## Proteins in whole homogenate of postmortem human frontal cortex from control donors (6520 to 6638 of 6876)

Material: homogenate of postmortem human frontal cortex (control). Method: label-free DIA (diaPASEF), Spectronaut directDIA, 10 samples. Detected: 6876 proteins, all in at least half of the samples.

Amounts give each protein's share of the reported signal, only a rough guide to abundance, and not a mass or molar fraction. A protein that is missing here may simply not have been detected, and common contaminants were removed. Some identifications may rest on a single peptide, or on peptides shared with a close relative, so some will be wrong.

- PDS5B, Sister chromatid cohesion protein PDS5 homolog B: 2 ppm
- PSME3IP1, PSME3-interacting protein: 2 ppm
- IFT74, Intraflagellar transport protein 74 homolog: 2 ppm
- B3GAT1, Galactosylgalactosylxylosylprotein 3-beta-glucuronosyltransferase 1: 2 ppm
- DVL1, Segment polarity protein dishevelled homolog DVL-1: 2 ppm
- ZMIZ1, Zinc finger MIZ domain-containing protein 1: 2 ppm
- HEXIM2, Protein HEXIM2: 2 ppm
- TNFRSF21, Tumor necrosis factor receptor superfamily member 21: 2 ppm
- SH3RF1, E3 ubiquitin-protein ligase SH3RF1: 2 ppm
- IGF1R, Insulin-like growth factor 1 receptor: 2 ppm
- MT-CO3, Cytochrome c oxidase subunit 3: 2 ppm
- VPS37D, Vacuolar protein sorting-associated protein 37D: 2 ppm
- ZSWIM8, Zinc finger SWIM domain-containing protein 8: 2 ppm
- RBBP6, E3 ubiquitin-protein ligase RBBP6: 2 ppm
- SNRPN, Small nuclear ribonucleoprotein-associated protein N: 2 ppm
- B3GAT3, Galactosylgalactosylxylosylprotein 3-beta-glucuronosyltransferase 3: 2 ppm
- NUP62, Nuclear pore glycoprotein p62: 2 ppm
- RCCD1, RCC1 domain-containing protein 1: 2 ppm
- GOLIM4, Golgi integral membrane protein 4: 2 ppm
- HCLS1, Hematopoietic lineage cell-specific protein: 2 ppm
- FBXO4, F-box only protein 4: 2 ppm
- ARNT2, Aryl hydrocarbon receptor nuclear translocator 2: 2 ppm
- AKR1C2, Aldo-keto reductase family 1 member C2: 2 ppm
- ANKRD24, Ankyrin repeat domain-containing protein 24: 2 ppm
- CCDC85A, Coiled-coil domain-containing protein 85A: 1.9 ppm
- COL12A1, Collagen alpha-1(XII) chain: 1.9 ppm
- MIA3, Transport and Golgi organization protein 1 homolog: 1.9 ppm
- DGKH, Diacylglycerol kinase eta: 1.9 ppm
- TRMT2B, tRNA (uracil-5-)-methyltransferase homolog B: 1.9 ppm
- DDN, Dendrin: 1.9 ppm
- MYH7B, Myosin-7B: 1.9 ppm
- ZNF136, Zinc finger protein 136: 1.9 ppm
- ALDH1A3, Retinaldehyde dehydrogenase 3: 1.9 ppm
- GABRD, Gamma-aminobutyric acid receptor subunit delta: 1.9 ppm
- ABL1, Tyrosine-protein kinase ABL1: 1.9 ppm
- HEATR5A, HEAT repeat-containing protein 5A: 1.9 ppm
- OXLD1, Oxidoreductase-like domain-containing protein 1: 1.9 ppm
- KCNN3, Small conductance calcium-activated potassium channel protein 3: 1.9 ppm
- GABRA3, Gamma-aminobutyric acid receptor subunit alpha-3: 1.9 ppm
- PRB3, Basic salivary proline-rich protein 3: 1.9 ppm
- RFC1, Replication factor C subunit 1: 1.9 ppm
- MRC2, C-type mannose receptor 2: 1.9 ppm
- PALM3, Paralemmin-3: 1.9 ppm
- ABCC4, ATP-binding cassette sub-family C member 4: 1.9 ppm
- RMDN2, Regulator of microtubule dynamics protein 2: 1.9 ppm
- UTP15, U3 small nucleolar RNA-associated protein 15 homolog: 1.9 ppm
- MAX, Protein max: 1.9 ppm
- CPEB4, Cytoplasmic polyadenylation element-binding protein 4: 1.9 ppm
- DUSP12, Dual specificity protein phosphatase 12: 1.9 ppm
- SLPI, Antileukoproteinase: 1.9 ppm
- YJU2, Splicing factor YJU2: 1.9 ppm
- TOE1, Target of EGR1 protein 1: 1.9 ppm
- IL1RAPL1, Interleukin-1 receptor accessory protein-like 1: 1.9 ppm
- NOTCH2, Neurogenic locus notch homolog protein 2: 1.9 ppm
- PRRC2B, Protein PRRC2B: 1.8 ppm
- RLIG1, RNA ligase 1: 1.8 ppm
- SPARC, SPARC: 1.8 ppm
- GORAB, RAB6-interacting golgin: 1.8 ppm
- EP300, Histone acetyltransferase p300: 1.8 ppm
- PDE4A, 3',5'-cyclic-AMP phosphodiesterase 4A: 1.8 ppm
- WDR89, WD repeat-containing protein 89: 1.8 ppm
- PRAM1, PML-RARA-regulated adapter molecule 1: 1.8 ppm
- TAF5, Transcription initiation factor TFIID subunit 5: 1.8 ppm
- NEXN, Nexilin: 1.8 ppm
- SLC39A11, Zinc transporter ZIP11: 1.8 ppm
- ANKRD63, Ankyrin repeat domain-containing protein 63: 1.8 ppm
- PLEKHB2, Pleckstrin homology domain-containing family B member 2: 1.8 ppm
- SANBR, SANT and BTB domain regulator of class switch recombination: 1.8 ppm
- NMRK1, Nicotinamide riboside kinase 1: 1.8 ppm
- RSPO2, R-spondin-2: 1.8 ppm
- NDE1, Nuclear distribution protein nudE homolog 1: 1.8 ppm
- ALG6, Dolichyl pyrophosphate Man9GlcNAc2 alpha-1,3-glucosyltransferase: 1.8 ppm
- CACTIN, Splicing factor Cactin: 1.8 ppm
- NFX1, Transcriptional repressor NF-X1: 1.8 ppm
- GABRA4, Gamma-aminobutyric acid receptor subunit alpha-4: 1.8 ppm
- KPTN, KICSTOR complex protein kaptin: 1.8 ppm
- FCHSD2, F-BAR and double SH3 domains protein 2: 1.8 ppm
- PODN, Podocan: 1.8 ppm
- PDE8B, High affinity cAMP-specific and IBMX-insensitive 3',5'-cyclic phosphodiesterase 8B: 1.8 ppm
- GEMIN7, Gem-associated protein 7: 1.7 ppm
- WDR3, WD repeat-containing protein 3: 1.7 ppm
- CYP51A1, Lanosterol 14-alpha demethylase: 1.7 ppm
- STARD5, StAR-related lipid transfer protein 5: 1.7 ppm
- PROS1, Vitamin K-dependent protein S: 1.7 ppm
- AIFM2, Ferroptosis suppressor protein 1: 1.7 ppm
- LRRC8D, Volume-regulated anion channel subunit LRRC8D: 1.7 ppm
- YAP1, Transcriptional coactivator YAP1: 1.7 ppm
- GRK5, G protein-coupled receptor kinase 5: 1.7 ppm
- RSBN1, Lysine-specific demethylase 9: 1.7 ppm
- BIN2, Bridging integrator 2: 1.7 ppm
- PATL1, Protein PAT1 homolog 1: 1.7 ppm
- ING1, Inhibitor of growth protein 1: 1.7 ppm
- SMAD1, Mothers against decapentaplegic homolog 1: 1.7 ppm
- MAP2K3, Dual specificity mitogen-activated protein kinase kinase 3: 1.7 ppm
- PPP1R3G, Protein phosphatase 1 regulatory subunit 3G: 1.7 ppm
- THBS2, Thrombospondin-2: 1.7 ppm
- SMIM43, Small integral membrane protein 43: 1.7 ppm
- CRNN, Cornulin: 1.7 ppm
- PYURF, Protein preY, mitochondrial: 1.7 ppm
- MMP8, Neutrophil collagenase: 1.7 ppm
- TPRN, Taperin: 1.7 ppm
- S100P, Protein S100-P: 1.7 ppm
- RBM28, RNA-binding protein 28: 1.7 ppm
- FCHO1, F-BAR domain only protein 1: 1.7 ppm
- IFT122, Intraflagellar transport protein 122 homolog: 1.7 ppm
- SYT13, Synaptotagmin-13: 1.7 ppm
- MEF2A, Myocyte-specific enhancer factor 2A: 1.7 ppm
- PTPN2, Tyrosine-protein phosphatase non-receptor type 2: 1.6 ppm
- TGFB2, Transforming growth factor beta-2 proprotein: 1.6 ppm
- KANK2, KN motif and ankyrin repeat domain-containing protein 2: 1.6 ppm
- SSC5D, Soluble scavenger receptor cysteine-rich domain-containing protein SSC5D: 1.6 ppm
- MICALL2, MICAL-like protein 2: 1.6 ppm
- TLE5, TLE family member 5: 1.6 ppm
- SLURP2, Secreted Ly-6/uPAR domain-containing protein 2: 1.6 ppm
- PCM1, Pericentriolar material 1 protein: 1.6 ppm
- UBE2A, Ubiquitin-conjugating enzyme E2 A: 1.6 ppm
- CCDC28B, Coiled-coil domain-containing protein 28B: 1.6 ppm
- ITGA5, Integrin alpha-5: 1.6 ppm
- CARMIL3, Capping protein, Arp2/3 and myosin-I linker protein 3: 1.6 ppm